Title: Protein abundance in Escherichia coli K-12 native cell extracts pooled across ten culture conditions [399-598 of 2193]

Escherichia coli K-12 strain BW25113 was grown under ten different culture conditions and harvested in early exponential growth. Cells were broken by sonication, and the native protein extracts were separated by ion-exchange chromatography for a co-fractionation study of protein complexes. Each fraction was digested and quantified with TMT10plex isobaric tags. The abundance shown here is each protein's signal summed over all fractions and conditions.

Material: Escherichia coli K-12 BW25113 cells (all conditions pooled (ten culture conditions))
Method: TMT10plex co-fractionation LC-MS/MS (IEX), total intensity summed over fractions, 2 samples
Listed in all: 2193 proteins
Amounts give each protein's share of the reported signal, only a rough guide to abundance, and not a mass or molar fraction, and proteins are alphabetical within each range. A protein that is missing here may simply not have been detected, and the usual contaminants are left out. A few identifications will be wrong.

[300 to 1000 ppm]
apt – Adenine phosphoribosyltransferase [P69503]
argS – Arginine--tRNA ligase [P11875]
aroD – 3-dehydroquinate dehydratase [P05194]
asnB – Asparagine synthetase B [glutamine-hydrolyzing] [P22106]
azoR – FMN-dependent NADH:quinone oxidoreductase [P41407]
bepA – Beta-barrel assembly-enhancing protease [P66948]
cdd – Cytidine deaminase [P0ABF6]
clpA – ATP-dependent Clp protease ATP-binding subunit ClpA [P0ABH9]
codA – Cytosine deaminase [P25524]
cueO – Multicopper oxidase CueO [P36649]
cusB – Cation efflux system protein CusB [P77239]
dcp – Dipeptidyl carboxypeptidase [P24171]
ddlA – D-alanine--D-alanine ligase A [P0A6J8]
dsbC – Thiol:disulfide interchange protein DsbC [P0AEG6]
efp – Elongation factor P [P0A6N4]
fabH – Beta-ketoacyl-[acyl-carrier-protein] synthase III [P0A6R0]
fbp – Fructose-1,6-bisphosphatase class 1 [P0A993]
fklB – FKBP-type 22 kDa peptidyl-prolyl cis-trans isomerase [P0A9L3]
folD – Bifunctional protein FolD [P24186]
gatA – PTS system galactitol-specific EIIA component [P69828]
gatD – Galactitol 1-phosphate 5-dehydrogenase [P0A9S3]
gcvP – Glycine dehydrogenase (decarboxylating) [P33195]
ghrA – Glyoxylate/hydroxypyruvate reductase A [P75913]
glgC – Glucose-1-phosphate adenylyltransferase [P0A6V1]
glk – Glucokinase [P0A6V8]
glpK – Glycerol kinase [P0A6F3]
gmk – Guanylate kinase [P60546]
gnsA – Protein GnsA [P0AC92]
gpsA – Glycerol-3-phosphate dehydrogenase [NAD(P)+] [P0A6S7]
gshA – Glutamate--cysteine ligase [P0A6W9]
gshB – Glutathione synthetase [P04425]
gsiB – Glutathione-binding protein GsiB [P75797]
gstB – Glutathione S-transferase GstB [P0ACA7]
guaA – GMP synthase [glutamine-hydrolyzing] [P04079]
hchA – Protein/nucleic acid deglycase 1 [P31658]
hdhA – 7alpha-hydroxysteroid dehydrogenase [P0AET8]
hisG – ATP phosphoribosyltransferase [P60757]
hisS – Histidine--tRNA ligase [P60906]
hldE – Bifunctional protein HldE [P76658]
hslU – ATP-dependent protease ATPase subunit HslU [P0A6H5]
ilvE – Branched-chain-amino-acid aminotransferase [P0AB80]
ispG – 4-hydroxy-3-methylbut-2-en-1-yl diphosphate synthase (flavodoxin) [P62620]
kbl – 2-amino-3-ketobutyrate coenzyme A ligase [P0AB77]
leuD – 3-isopropylmalate dehydratase small subunit [P30126]
maeA – NAD-dependent malic enzyme [P26616]
malM – Maltose operon periplasmic protein [P03841]
metJ – Met repressor [P0A8U6]
mfd – Transcription-repair-coupling factor [P30958]
mlaC – Intermembrane phospholipid transport system binding protein MlaC [P0ADV7]
mnmG – tRNA uridine 5-carboxymethylaminomethyl modification enzyme MnmG [P0A6U3]
mppA – Periplasmic murein peptide-binding protein MppA [P77348]
msrB – Peptide methionine sulfoxide reductase MsrB [P0A746]
mtnN – 5'-methylthioadenosine/S-adenosylhomocysteine nucleosidase [P0AF12]
murA – UDP-N-acetylglucosamine 1-carboxyvinyltransferase [P0A749]
nikA – Nickel-binding periplasmic protein [P33590]
nrfA – Cytochrome c-552 [P0ABK9]
panC – Pantothenate synthetase [P31663]
panD – Aspartate 1-decarboxylase [P0A790]
pdxI – Pyridoxine 4-dehydrogenase [P25906]
pdxJ – Pyridoxine 5'-phosphate synthase [P0A794]
pepA – Cytosol aminopeptidase [P68767]
pepN – Aminopeptidase N [P04825]
pepT – Peptidase T [P29745]
ppiA – Peptidyl-prolyl cis-trans isomerase A [P0AFL3]
proX – Glycine betaine/proline betaine-binding periplasmic protein [P0AFM2]
prs – Ribose-phosphate pyrophosphokinase [P0A717]
pspA – Phage shock protein A [P0AFM6]
ptrA – Protease 3 [P05458]
purK – N5-carboxyaminoimidazole ribonucleotide synthase [P09029]
queF – NADPH-dependent 7-cyano-7-deazaguanine reductase [Q46920]
rcsB – Transcriptional regulatory protein RcsB [P0DMC7]
rfbD – dTDP-4-dehydrorhamnose reductase [P37760]
ribC – Riboflavin synthase [P0AFU8]
ribD – Riboflavin biosynthesis protein RibD [P25539]
rnb – Exoribonuclease 2 [P30850]
rodZ – Cytoskeleton protein RodZ [P27434]
rplP – Large ribosomal subunit protein uL16 [P0ADY7]
rpmJ – Large ribosomal subunit protein bL36A [P0A7Q6]
rpoA – DNA-directed RNA polymerase subunit alpha [P0A7Z4]
rpsK – Small ribosomal subunit protein uS11 [P0A7R9]
rpsP – Small ribosomal subunit protein bS16 [P0A7T3]
rpsS – Small ribosomal subunit protein uS19 [P0A7U3]
sdhA – Succinate dehydrogenase flavoprotein subunit [P0AC41]
selD – Selenide, water dikinase [P16456]
spy – Periplasmic chaperone Spy [P77754]
sra – Stationary-phase-induced ribosome-associated protein [P68191]
sspA – Stringent starvation protein A [P0ACA3]
sthA – Soluble pyridine nucleotide transhydrogenase [P27306]
tatA – Sec-independent protein translocase protein TatA [P69428]
tesA – Thioesterase 1/protease 1/lysophospholipase L1 [P0ADA1]
thrA – Bifunctional aspartokinase/homoserine dehydrogenase 1 [P00561]
topA – DNA topoisomerase 1 [P06612]
uxuA – Mannonate dehydratase [P24215]
xthA – Exodeoxyribonuclease III [P09030]
yajO – 1-deoxyxylulose-5-phosphate synthase YajO [P77735]
ybeZ – PhoH-like protein [P0A9K3]
ybhB – UPF0098 protein YbhB [P12994]
ycaR – UPF0434 protein YcaR [P0AAZ7]
yccJ – Uncharacterized protein YccJ [P0AB14]
yceF – 7-methyl-GTP pyrophosphatase [P0A729]
ycgL – Protein YcgL [P0AB43]
ydcS – Bifunctional polyhydroxybutyrate synthase / ABC transporter periplasmic binding protein [P76108]
ydcY – Uncharacterized protein YdcY [P64455]
ydeN – Uncharacterized sulfatase YdeN [P77318]
ydjA – Putative NAD(P)H nitroreductase YdjA [P0ACY1]
yebF – Protein YebF [P33219]
yejL – UPF0352 protein YejL [P0AD24]
yhhX – Uncharacterized oxidoreductase YhhX [P46853]
yjbJ – UPF0337 protein YjbJ [P68206]
yjbR – Uncharacterized protein YjbR [P0AF50]
ynfD – Uncharacterized protein YnfD [P76172]
ynhG – Probable L,D-transpeptidase YnhG [P76193]
ynjB – Protein YnjB [P76223]

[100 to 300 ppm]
aphA – Class B acid phosphatase [P0AE22]
aroF – Phospho-2-dehydro-3-deoxyheptonate aldolase, Tyr-sensitive [P00888]
bamA – Outer membrane protein assembly factor BamA [P0A940]
cmk – Cytidylate kinase [P0A6I0]
cpxR – Transcriptional regulatory protein CpxR [P0AE88]
cspB – Cold shock-like protein CspB [P36995]
curA – NADPH-dependent curcumin reductase [P76113]
damX – Cell division protein DamX [P11557]
dapB – 4-hydroxy-tetrahydrodipicolinate reductase [P04036]
ddpA – Probable D,D-dipeptide-binding periplasmic protein DdpA [P76128]
dksA – RNA polymerase-binding transcription factor DksA [P0ABS1]
eco – Ecotin [P23827]
edd – Phosphogluconate dehydratase [P0ADF6]
fadB – Fatty acid oxidation complex subunit alpha [P21177]
flu – Antigen 43 [P39180]
fmt – Methionyl-tRNA formyltransferase [P23882]
folX – Dihydroneopterin triphosphate 2'-epimerase [P0AC19]
ftsH – ATP-dependent zinc metalloprotease FtsH [P0AAI3]
ftsZ – Cell division protein FtsZ [P0A9A6]
gabT – 4-aminobutyrate aminotransferase GabT [P22256]
garR – 2-hydroxy-3-oxopropionate reductase [P0ABQ2]
glcG – Protein GlcG [P0AEQ1]
glnB – Nitrogen regulatory protein P-II 1 [P0A9Z1]
gor – Glutathione reductase [P06715]
hflK – Modulator of FtsH protease HflK [P0ABC7]
hisF – Imidazole glycerol phosphate synthase subunit HisF [P60664]
hscA – Chaperone protein HscA [P0A6Z1]
hxpB – Hexitol phosphatase B [P77247]
hybC – Hydrogenase-2 large chain [P0ACE0]
ibaG – Acid stress protein IbaG [P0A9W6]
ilvH – Acetolactate synthase isozyme 3 small subunit [P00894]
ilvI – Acetolactate synthase isozyme 3 large subunit [P00893]
infC – Translation initiation factor IF-3 [P0A707]
lexA – LexA repressor [P0A7C2]
ligA – DNA ligase [P15042]
lipA – Lipoyl synthase [P60716]
lolA – Outer-membrane lipoprotein carrier protein [P61316]
lpxA – Acyl-[acyl-carrier-protein]--UDP-N-acetylglucosamine O-acyltransferase [P0A722]
moaC – Cyclic pyranopterin monophosphate synthase [P0A738]
modA – Molybdate-binding protein ModA [P37329]
mprA – Transcriptional repressor MprA [P0ACR9]
msrC – Free methionine-R-sulfoxide reductase [P76270]
nagA – N-acetylglucosamine-6-phosphate deacetylase [P0AF18]
napA – Periplasmic nitrate reductase [P33937]
nemA – N-ethylmaleimide reductase [P77258]
nfsA – Oxygen-insensitive NADPH nitroreductase [P17117]
nfuA – Fe/S biogenesis protein NfuA [P63020]
nuoF – NADH-quinone oxidoreductase subunit F [P31979]
pepP – Xaa-Pro aminopeptidase [P15034]
pfkB – ATP-dependent 6-phosphofructokinase isozyme 2 [P06999]
pncB – Nicotinate phosphoribosyltransferase [P18133]
ppnN – Pyrimidine/purine nucleotide 5'-monophosphate nucleosidase [P0ADR8]
prfB – Peptide chain release factor RF2 [P07012]
proB – Glutamate 5-kinase [P0A7B5]
purM – Phosphoribosylformylglycinamidine cyclo-ligase [P08178]
pyrH – Uridylate kinase [P0A7E9]
radA – DNA repair protein RadA [P24554]
relB – Antitoxin RelB [P0C079]
ribB – 3,4-dihydroxy-2-butanone 4-phosphate synthase [P0A7J0]
rplQ – Large ribosomal subunit protein bL17 [P0AG44]
rpoB – DNA-directed RNA polymerase subunit beta [P0A8V2]
rpoC – DNA-directed RNA polymerase subunit beta' [P0A8T7]
slt – Soluble lytic murein transglycosylase [P0AGC3]
slyA – Transcriptional regulator SlyA [P0A8W2]
sodC – Superoxide dismutase [Cu-Zn] [P0AGD1]
tgt – Queuine tRNA-ribosyltransferase [P0A847]
thiG – Thiazole synthase [P30139]
ucpA – Oxidoreductase UcpA [P37440]
xylB – Xylulose kinase [P09099]
ybfF – Esterase YbfF [P75736]
ycbX – Uncharacterized protein YcbX [P75863]
yciG – Uncharacterized protein YciG [P21361]
yciI – Protein YciI [P0AB55]
yeaG – Serine/threonine kinase YeaG [P0ACY3]
yegP – UPF0339 protein YegP [P76402]
yehZ – Glycine betaine-binding protein YehZ [P33362]
yeiP – Elongation factor P-like protein [P0A6N8]
yfgD – Uncharacterized protein YfgD [P76569]
yfgJ – Uncharacterized protein YfgJ [P76575]
yfiF – Uncharacterized tRNA/rRNA methyltransferase YfiF [P0AGJ5]
yggN – Uncharacterized protein YggN [P0ADS9]
yghA – Uncharacterized oxidoreductase YghA [P0AG84]
yhgF – Protein YhgF [P46837]
yjcO – Sel1-repeat-containing protein YjcO [P0AF56]
yjdM – Protein YjdM [P0AFJ1]
yjgR – Uncharacterized protein YjgR [P39342]
ykfB – Uncharacterized protein YkfB [P77162]